Cavia porcellus NIT2 – CN hydrolase domain-containing protein

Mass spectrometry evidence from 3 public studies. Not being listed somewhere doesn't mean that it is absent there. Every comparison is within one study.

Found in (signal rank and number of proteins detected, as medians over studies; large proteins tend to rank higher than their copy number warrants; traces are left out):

• choroid  rank 760 of 6700 (1 study)
• sclera  rank 1100 of 6100 (1 study)
• retina  rank 1400 of 6600 (1 study)
• cochlea  rank 870 of 1300 (1 study)

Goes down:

• aortic constriction plus isoproterenol heart failure vs sham control, in left ventricle free wall of guinea pig hearts: 1.5× (n=4)